## Protein content of mouse liver after colonization with human stool microbiota (1 to 229 of 10546)

Germ-free C57BL/6 mice were colonized by oral gavage with a stool sample from a human donor and kept for 14 days before livers were collected. The unenriched proteome was measured alongside brain and kidney to compare tissue-specific protein glycosylation.

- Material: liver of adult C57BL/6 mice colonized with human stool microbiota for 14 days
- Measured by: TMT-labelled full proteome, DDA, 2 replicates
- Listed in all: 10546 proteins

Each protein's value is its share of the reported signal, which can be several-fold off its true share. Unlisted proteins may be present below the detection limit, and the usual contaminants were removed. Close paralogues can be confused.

symbol	protein	abundance (ppm)
Cps1	Carbamoyl-phosphate synthase [ammonia], mitochondrial	43000
Ass1	Argininosuccinate synthase	12000
Fabp1	Fatty acid-binding protein, liver	11000
Bhmt	Betaine--homocysteine S-methyltransferase 1	11000
Alb	Albumin	9300
Gstp1	Glutathione S-transferase P 1	9000
Atp5f1a	ATP synthase F(1) complex subunit alpha, mitochondrial	8300
Aldob	Fructose-bisphosphate aldolase B	7700
Adh1	Alcohol dehydrogenase 1	7400
Ahcy	Adenosylhomocysteinase	7000
Gapdh	Glyceraldehyde-3-phosphate dehydrogenase	6700
Aldh1l1	Cytosolic 10-formyltetrahydrofolate dehydrogenase	6500
Eef1a1	Elongation factor 1-alpha 1	6400
Gsta3	Glutathione S-transferase A3	5400
Aldh1a1	Aldehyde dehydrogenase 1A1	5200
Actb	Actin, cytoplasmic 1	5200
Akr1c6	Estradiol 17 beta-dehydrogenase 5	5000
Acaa2	3-ketoacyl-CoA thiolase, mitochondrial	4900
Hspd1	60 kDa heat shock protein, mitochondrial	4800
Cat	Catalase	4800
Rrbp1	Ribosome-binding protein 1	4600
P4hb	Protein disulfide-isomerase	4500
Hspa8	Heat shock cognate 71 kDa protein	4200
Ca3	Carbonic anhydrase 3	4100
Prdx1	Peroxiredoxin-1	4100
Glud1	Glutamate dehydrogenase 1, mitochondrial	3900
Scp2	Sterol carrier protein 2	3800
Pygl	Glycogen phosphorylase, liver form	3800
Got2	Aspartate aminotransferase, mitochondrial	3700
Selenbp2	Selenium-binding protein 2	3700
Slc25a5	ADP/ATP translocase 2	3700
Sord	Sorbitol dehydrogenase	3500
H4c1	Histone H4	3400
Fasn	Fatty acid synthase	3100
Eno1	Alpha-enolase	3100
Gstm1	Glutathione S-transferase Mu 1	3100
Krt8	Keratin, type II cytoskeletal 8	3100
Aldh2	Aldehyde dehydrogenase, mitochondrial	3100
Arg1	Arginase-1	3100
Hspa5	Endoplasmic reticulum chaperone BiP	3100
Otc	Ornithine transcarbamylase, mitochondrial	3100
Mup10	Major urinary protein 10	3000
H1-4	Histone H1.4	3000
Sod1	Superoxide dismutase [Cu-Zn]	3000
Atp5f1b	ATP synthase F(1) complex catalytic subunit beta, mitochondrial	2800
Hmgcs2	Hydroxymethylglutaryl-CoA synthase, mitochondrial	2800
Rgn	Regucalcin	2800
Pc	Pyruvate carboxylase, mitochondrial	2800
Acsl1	Long-chain-fatty-acid--CoA ligase 1	2800
H3-3a	Histone H3.3	2700
Gnmt	Glycine N-methyltransferase	2600
Mdh1	Malate dehydrogenase, cytoplasmic	2600
Acox1	Peroxisomal acyl-coenzyme A oxidase 1	2500
Asl	Argininosuccinate lyase	2400
Eef2	Elongation factor 2	2300
Idh1	Isocitrate dehydrogenase [NADP] cytoplasmic	2200
Pgk1	Phosphoglycerate kinase 1	2200
Sardh	Sarcosine dehydrogenase, mitochondrial	2200
Hpd	4-hydroxyphenylpyruvate dioxygenase	2200
H2bc9	Histone H2B type 1-H	2200
Krt18	Keratin, type I cytoskeletal 18	2100
Uox	Uricase	2100
Hadha	Trifunctional enzyme subunit alpha, mitochondrial	2000
Dbi	Acyl-CoA-binding protein	1900
Hspa9	Stress-70 protein, mitochondrial	1900
Hsp90b1	Endoplasmin	1900
Pdia3	Protein disulfide-isomerase A3	1900
Prdx6	Peroxiredoxin-6	1800
Nme2	Nucleoside diphosphate kinase B	1800
Fbp1	Fructose-1,6-bisphosphatase 1	1800
Pgm1	Phosphoglucomutase-1	1800
Rida	2-iminobutanoate/2-iminopropanoate deaminase	1800
Ehhadh	Peroxisomal bifunctional enzyme	1800
Ephx2	Bifunctional epoxide hydrolase 2	1700
Cyp2c29	Cytochrome P450 2C29	1700
Aldh6a1	Methylmalonate-semialdehyde/malonate-semialdehyde dehydrogenase [acylating], mitochondrial	1600
Acat1	Acetyl-CoA acetyltransferase, mitochondrial	1600
Ldha	L-lactate dehydrogenase A chain	1600
Myh9	Myosin-9	1600
Hsp90aa1	Heat shock protein HSP 90-alpha	1600
Etfb	Electron transfer flavoprotein subunit beta	1600
Fmo5	Flavin-containing monooxygenase 5	1500
Dmgdh	Dimethylglycine dehydrogenase, mitochondrial	1500
Calr	Calreticulin	1500
Acly	ATP-citrate synthase	1500
Acaa1b	3-ketoacyl-CoA thiolase B, peroxisomal	1500
Sptan1	Spectrin alpha chain, non-erythrocytic 1	1500
Hspe1	10 kDa heat shock protein, mitochondrial	1500
Haao	3-hydroxyanthranilate 3,4-dioxygenase	1500
Aox3	Aldehyde oxidase 3	1500
H2az1	Histone H2A.Z	1500
Mdh2	Malate dehydrogenase, mitochondrial	1500
Oat	Ornithine aminotransferase, mitochondrial	1400
Vcp	Transitional endoplasmic reticulum ATPase	1400
Ddt	D-dopachrome decarboxylase	1400
Mthfd1	C-1-tetrahydrofolate synthase, cytoplasmic	1400
Pah	Phenylalanine-4-hydroxylase	1400
Adk	Adenosine kinase	1400
Hadh	Hydroxyacyl-coenzyme A dehydrogenase, mitochondrial	1400
Rdh7	Retinol dehydrogenase 7	1400
Fh	Fumarate hydratase, mitochondrial	1400
Cth	Cystathionine gamma-lyase	1400
Anxa6	Annexin A6	1400
Hsp90ab1	Heat shock protein HSP 90-beta	1400
Akr1a1	Aldo-keto reductase family 1 member A1	1300
Suclg2	Succinate--CoA ligase [GDP-forming] subunit beta, mitochondrial	1300
Uroc1	Urocanate hydratase	1300
Rps9	Small ribosomal subunit protein uS4	1300
Rps3	Small ribosomal subunit protein uS3	1300
Tkt	Transketolase	1200
Tpi1	Triosephosphate isomerase	1200
Aco2	Aconitate hydratase, mitochondrial	1200
Hnrnpa2b1	Heterogeneous nuclear ribonucleoproteins A2/B1	1200
Atp1a1	Sodium/potassium-transporting ATPase subunit alpha-1	1200
Serpina1d	Alpha-1-antitrypsin 1-4	1200
Uqcrc2	Cytochrome b-c1 complex subunit 2, mitochondrial	1200
Echs1	Enoyl-CoA hydratase, mitochondrial	1200
Aco1	Cytoplasmic aconitate hydratase	1200
Ywhae	14-3-3 protein epsilon	1200
Rpl6	Large ribosomal subunit protein eL6	1200
Plec	Plectin	1200
Rpl3	Large ribosomal subunit protein uL3	1200
Cyp2c50	Cytochrome P450 2C50	1200
Hadhb	Trifunctional enzyme subunit beta, mitochondrial	1200
Cadm3	Cell adhesion molecule 3	1200
Mttp	Microsomal triglyceride transfer protein large subunit	1200
Mat1a	S-adenosylmethionine synthase isoform type-1	1200
Cyp2a12	Cytochrome P450 2A12	1100
Aldh7a1	Alpha-aminoadipic semialdehyde dehydrogenase	1100
Ugp2	UTP--glucose-1-phosphate uridylyltransferase	1100
Hsd17b4	Peroxisomal multifunctional enzyme type 2	1100
Dync1h1	Cytoplasmic dynein 1 heavy chain 1	1100
Aldh9a1	4-trimethylaminobutyraldehyde dehydrogenase	1100
Acat3	Acetyl-Coenzyme A acetyltransferase 3	1100
Rps3a	Small ribosomal subunit protein eS1	1100
Cltc	Clathrin heavy chain 1	1100
Adh5	Alcohol dehydrogenase class-3	1100
Fah	Fumarylacetoacetase	1100
Snd1	Staphylococcal nuclease domain-containing protein 1	1100
Gpd1	Glycerol-3-phosphate dehydrogenase [NAD(+)], cytoplasmic	1100
Slc27a2	Long-chain fatty acid transport protein 2	1100
C3	Complement C3	1100
Cyp1a2	Cytochrome P450 1A2	1100
Acadvl	Very long-chain specific acyl-CoA dehydrogenase, mitochondrial	1000
Aldh4a1	Delta-1-pyrroline-5-carboxylate dehydrogenase, mitochondrial	1000
Hal	Histidine ammonia-lyase	1000
Cyp2e1	Cytochrome P450 2E1	1000
Lap3	Cytosol aminopeptidase	1000
Got1	Aspartate aminotransferase, cytoplasmic	1000
Acsf2	Medium-chain acyl-CoA ligase ACSF2, mitochondrial	1000
Gpx1	Glutathione peroxidase 1	1000
Glyat	Glycine N-acyltransferase	1000
Ces1d	Carboxylesterase 1D	1000
Sptbn1	Spectrin beta chain, non-erythrocytic 1	1000
Pklr	Pyruvate kinase PKLR	1000
Prdx5	Peroxiredoxin-5, mitochondrial	1000
Ppia	Peptidyl-prolyl cis-trans isomerase A	1000
Hdlbp	Vigilin	1000
Slc25a13	Electrogenic aspartate/glutamate antiporter SLC25A13, mitochondrial	990
Tln1	Talin-1	980
Agl	Glycogen debranching enzyme	980
Acads	Short-chain specific acyl-CoA dehydrogenase, mitochondrial	970
Etfa	Electron transfer flavoprotein subunit alpha, mitochondrial	950
Phb2	Prohibitin-2	930
Ces1f	Carboxylesterase 1F	930
Tf	Serotransferrin	920
Atp5po	ATP synthase peripheral stalk subunit OSCP, mitochondrial	920
Abcd3	ATP-binding cassette sub-family D member 3	910
Hyou1	Hypoxia up-regulated protein 1	910
Pbld1	Phenazine biosynthesis-like domain-containing protein 1	910
Tkfc	Triokinase/FMN cyclase	900
Por	NADPH--cytochrome P450 reductase	900
Tufm	Elongation factor Tu, mitochondrial	900
Park7	Parkinson disease protein 7 homolog	890
Comt	Catechol O-methyltransferase	890
Sod2	Superoxide dismutase [Mn], mitochondrial	880
Cpt2	Carnitine O-palmitoyltransferase 2, mitochondrial	870
Rps4x	Small ribosomal subunit protein eS4	860
Ncl	Nucleolin	860
Rps16	Small ribosomal subunit protein uS9	850
Immt	MICOS complex subunit Mic60	840
Sdha	Succinate dehydrogenase [ubiquinone] flavoprotein subunit, mitochondrial	830
Pgrmc1	Membrane-associated progesterone receptor component 1	830
Dlst	Dihydrolipoyllysine-residue succinyltransferase component of 2-oxoglutarate dehydrogenase complex, mitochondrial	830
Shmt2	Serine hydroxymethyltransferase, mitochondrial	830
Ak3	GTP:AMP phosphotransferase AK3, mitochondrial	830
Glul	Glutamine synthetase	830
Cyp2f2	Cytochrome P450 2F2	830
Gpi	Glucose-6-phosphate isomerase	830
Rpl28	Large ribosomal subunit protein eL28	820
Sdhb	Succinate dehydrogenase [ubiquinone] iron-sulfur subunit, mitochondrial	810
Ak2	Adenylate kinase 2, mitochondrial	810
Hsd11b1	11-beta-hydroxysteroid dehydrogenase 1	810
Gstz1	Maleylacetoacetate isomerase	800
Sucla2	Succinate--CoA ligase [ADP-forming] subunit beta, mitochondrial	800
Tst	Thiosulfate sulfurtransferase	800
Pzp	Pregnancy zone protein	800
Msn	Moesin	800
Atp5pb	ATP synthase peripheral stalk subunit b, mitochondrial	800
Iqgap2	Ras GTPase-activating-like protein IQGAP2	800
Mgst1	Microsomal glutathione S-transferase 1	800
Acadm	Medium-chain specific acyl-CoA dehydrogenase, mitochondrial	780
Atp5pd	ATP synthase peripheral stalk subunit d, mitochondrial	770
Sec14l2	SEC14-like protein 2	770
Vcl	Vinculin	770
Ces3a	Carboxylesterase 3A	760
Hnrnpu	Heterogeneous nuclear ribonucleoprotein U	760
Acsl5	Long-chain-fatty-acid--CoA ligase 5	760
Rpl4	Large ribosomal subunit protein uL4	750
Eif5a	Eukaryotic translation initiation factor 5A-1	750
Rps2	Small ribosomal subunit protein uS5	750
Akr1c14	3-alpha-hydroxysteroid dehydrogenase type 1	750
Rpl8	Large ribosomal subunit protein uL2	750
Dpys	Dihydropyrimidinase	740
Aass	Alpha-aminoadipic semialdehyde synthase, mitochondrial	740
Dpyd	Dihydropyrimidine dehydrogenase [NADP(+)]	740
Ephx1	Epoxide hydrolase 1	740
Rpn1	Dolichyl-diphosphooligosaccharide--protein glycosyltransferase subunit 1	740
Gulo	L-gulonolactone oxidase	740
Khk	Ketohexokinase	740
Uqcrc1	Cytochrome b-c1 complex subunit 1, mitochondrial	730
Rps27a	Ubiquitin-ribosomal protein eS31 fusion protein	730
Slc25a3	Solute carrier family 25 member 3	730
Ppib	Peptidyl-prolyl cis-trans isomerase B	720
Copa	Coatomer subunit alpha	720
Ugt2b1	UDP-glucuronosyltransferase	720
Rpl7	Large ribosomal subunit protein uL30	710
Etfdh	Electron transfer flavoprotein-ubiquinone oxidoreductase, mitochondrial	710
Gcdh	Glutaryl-CoA dehydrogenase, mitochondrial	710

Carbamoyl-phosphate synthase 1 is by far the most abundant protein, and other urea cycle enzymes (argininosuccinate synthase, ornithine transcarbamylase, arginase-1) rank high, together with hepatocyte markers such as liver fatty acid-binding protein, betaine-homocysteine methyltransferase and major urinary protein 10. Albumin, which hepatocytes synthesize and secrete, is also abundant.